**Drosophila melanogaster CG6045 (Aldehyde oxidase 3, isoform A)**

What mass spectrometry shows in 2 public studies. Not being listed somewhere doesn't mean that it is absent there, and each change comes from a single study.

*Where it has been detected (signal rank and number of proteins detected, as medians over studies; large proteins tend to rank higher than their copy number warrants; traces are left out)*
• whole body | no. 610 of 3100 (1 study)
• female reproductive tract | no. 690 of 1700 (1 study)
• male accessory gland | no. 1000 of 1500 (1 study)